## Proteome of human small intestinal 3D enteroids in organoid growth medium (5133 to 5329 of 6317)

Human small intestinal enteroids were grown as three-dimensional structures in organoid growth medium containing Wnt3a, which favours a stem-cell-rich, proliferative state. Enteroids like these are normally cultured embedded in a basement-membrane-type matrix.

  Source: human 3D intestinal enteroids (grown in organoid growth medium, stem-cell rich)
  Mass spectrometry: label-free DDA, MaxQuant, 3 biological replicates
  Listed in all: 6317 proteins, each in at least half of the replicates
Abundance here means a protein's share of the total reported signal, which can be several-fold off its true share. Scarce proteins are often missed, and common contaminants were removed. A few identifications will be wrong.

  CRIP2	3.2 ppm
  KLHL22	3.2 ppm
  DMAP1	3.2 ppm
  MFN2	3.2 ppm
  RCC1L	3.2 ppm
  KDF1	3.2 ppm
  ABTB2	3.2 ppm
  QTRT2	3.2 ppm
  MOB2	3.2 ppm
  NPNT	3.2 ppm
  SLC4A1AP	3.2 ppm
  CHD1	3.2 ppm
  RHBDF1	3.2 ppm
  NDUFAF1	3.2 ppm
  SULF2	3.2 ppm
  GALNT10	3.2 ppm
  NFXL1	3.2 ppm
  NBN	3.2 ppm
  SEPSECS	3.2 ppm
  RWDD1	3.1 ppm
  NES	3.1 ppm
  PVR	3.1 ppm, detected in 2 of 3
  IFIT5	3.1 ppm
  LDAF1	3.1 ppm
  CCDC186	3.1 ppm
  ARRDC1	3.1 ppm
  IKBKG	3.1 ppm
  SPHK2	3.1 ppm
  RNASEH2A	3.1 ppm, detected in 2 of 3
  FAR2	3.1 ppm
  RAB17	3.1 ppm
  MCUR1	3.1 ppm
  KIF2C	3.1 ppm
  STAT4	3.1 ppm, detected in 2 of 3
  MKRN2	3.1 ppm
  PMS2	3.1 ppm
  MORC3	3.1 ppm
  ITM2C	3.1 ppm
  NAT2	3.1 ppm
  DUSP12	3.1 ppm
  GPN1	3.1 ppm
  CLCN5	3.1 ppm
  AJUBA	3.1 ppm
  FMNL2	3.1 ppm
  VPS37C	3.1 ppm
  NOG	3.1 ppm
  PHETA1	3.1 ppm, detected in 2 of 3
  DIPK2A	3.1 ppm
  LMBRD1	3.1 ppm
  FERMT2	3.1 ppm
  SUZ12	3.1 ppm
  PAXBP1	3.1 ppm
  OSBPL11	3.1 ppm
  DNAJC16	3.1 ppm
  PEX26	3.1 ppm
  CBX8	3 ppm
  COL7A1	3 ppm
  NOXO1	3 ppm
  RBM5	3 ppm
  DPP8	3 ppm
  LARP1B	3 ppm
  TMEM115	3 ppm, detected in 2 of 3
  NMT2	3 ppm
  APH1A	3 ppm, detected in 2 of 3
  LMBR1	3 ppm
  COQ3	3 ppm
  MAN1A1	3 ppm
  SLC6A6	3 ppm
  EPHB3	3 ppm
  TTC9	3 ppm
  AAR2	3 ppm
  MID1IP1	3 ppm
  SLC2A3/SLC2A14	3 ppm
  PFKFB3	3 ppm
  SELENOK	3 ppm, detected in 2 of 3
  SRCAP	3 ppm
  PIEZO1	3 ppm
  ZMYND8	3 ppm
  MAU2	3 ppm
  AP4E1	3 ppm
  STOM	3 ppm
  CYBC1	3 ppm
  SLC25A19	3 ppm
  CYP3A5	3 ppm
  NMES1	3 ppm
  ZBTB4	3 ppm
  RABEP2	2.9 ppm
  RPUSD2	2.9 ppm, detected in 2 of 3
  UBE2F	2.9 ppm
  SH3YL1	2.9 ppm
  MMP1	2.9 ppm
  TCAF1	2.9 ppm
  UBP1	2.9 ppm
  PLCB4	2.9 ppm
  MBD3	2.9 ppm
  RBM34	2.9 ppm
  SLC39A10	2.9 ppm
  SLC25A46	2.9 ppm
  KCTD21	2.9 ppm
  LENG8	2.9 ppm
  PHF2	2.9 ppm
  NMRK1	2.9 ppm
  NCOR2	2.9 ppm
  AMBRA1	2.9 ppm
  ZC3H7B	2.9 ppm
  FBXL20	2.9 ppm
  XDH	2.9 ppm
  MPP1	2.9 ppm
  AK6	2.9 ppm
  RBFA	2.9 ppm
  RBM15B	2.9 ppm
  CCNL1	2.8 ppm
  SIRT6	2.8 ppm
  TUT1	2.8 ppm
  TMEM19	2.8 ppm
  CRBN	2.8 ppm
  STAT2	2.8 ppm
  MOCS2	2.8 ppm
  ABO	2.8 ppm
  CXCR4	2.8 ppm
  IFI16	2.8 ppm
  SGPP1	2.8 ppm, detected in 2 of 3
  LAGE3	2.8 ppm
  TPM2	2.8 ppm, detected in 2 of 3
  MFSD3	2.8 ppm
  HSD3B7	2.8 ppm
  MAP3K4	2.8 ppm
  IRF5	2.8 ppm, detected in 2 of 3
  GRK6	2.8 ppm
  KANK1	2.8 ppm
  CYP2J2	2.8 ppm
  TMEM51	2.8 ppm
  RNF5	2.8 ppm, detected in 2 of 3
  ZFHX2	2.8 ppm
  PHYKPL	2.8 ppm
  BTN3A3	2.7 ppm
  MT1X/MT1M/MT1G/…	2.7 ppm
  BEND5	2.7 ppm
  MLH1	2.7 ppm
  CDR2L	2.7 ppm
  EFNA1	2.7 ppm
  GPS2	2.7 ppm
  FCF1	2.7 ppm
  CLDND1	2.7 ppm
  RIOX2	2.7 ppm
  ARSL	2.7 ppm
  KIFAP3	2.7 ppm
  PAXIP1	2.7 ppm
  UTP23	2.7 ppm
  TMEM53	2.7 ppm
  HAUS6	2.7 ppm
  HIP1	2.7 ppm
  REG3A	2.7 ppm, detected in 2 of 3
  ATF6B	2.7 ppm
  STAU2	2.7 ppm
  SRXN1	2.7 ppm
  MED20	2.7 ppm
  SCAP	2.7 ppm, detected in 2 of 3
  PSENEN	2.7 ppm
  DCAF13	2.7 ppm
  PPP2R5B	2.7 ppm
  HIF1AN	2.7 ppm
  PIAS1	2.7 ppm
  SMAD1	2.7 ppm
  EML3	2.7 ppm
  MTMR10	2.6 ppm
  PRKG2	2.6 ppm
  GTPBP10	2.6 ppm
  RAP2C	2.6 ppm
  CD320	2.6 ppm
  ESRRA	2.6 ppm
  KCTD5	2.6 ppm
  EHD2	2.6 ppm
  SYNPR	2.6 ppm
  FAM177A1	2.6 ppm
  DPH5	2.6 ppm
  CA1	2.6 ppm, detected in 2 of 3
  SAMD4B	2.6 ppm
  RSBN1	2.6 ppm
  PPP1R11	2.6 ppm
  KAT8	2.6 ppm
  CGNL1	2.6 ppm
  SMC6	2.6 ppm
  LTV1	2.6 ppm
  UPF3B	2.6 ppm
  MXRA7	2.6 ppm
  NCOA2	2.6 ppm, detected in 2 of 3
  ANKS4B	2.6 ppm
  ST6GALNAC1	2.6 ppm
  PACS2	2.6 ppm
  HAUS8	2.6 ppm
  MLX	2.6 ppm
  BOLA3	2.6 ppm
  ANK1	2.6 ppm, detected in 2 of 3
  PTS	2.6 ppm
  TAF1L/TAF1	2.6 ppm
  SH3D21	2.6 ppm